**Drosophila melanogaster alpha-Est10 (Carboxylic ester hydrolase)**

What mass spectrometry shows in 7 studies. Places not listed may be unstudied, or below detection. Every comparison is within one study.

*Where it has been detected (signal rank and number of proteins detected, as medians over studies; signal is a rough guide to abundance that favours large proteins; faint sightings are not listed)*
head — #2400 of 5800 (2 studies, 2000 to 2700)
larva — #2300 of 5100 (2 studies, 2000 to 2600)
midgut — #1600 of 2400 (1 study)
prepupa — #4200 of 6900 (1 study)

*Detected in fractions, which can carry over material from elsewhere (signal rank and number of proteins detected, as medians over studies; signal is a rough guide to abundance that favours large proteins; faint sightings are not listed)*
S2 cells, lipid droplets — #700 of 4100 (1 study)

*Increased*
POLγ exonuclease-deficient mtDNA mutator vs tamas wild-type control — fat body of third instar Drosophila melanogaster larvae — 1.6-fold (n=4)

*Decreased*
salm knockdown vs wild type — indirect flight muscles of adult Drosophila melanogaster — 2.2-fold (n=2)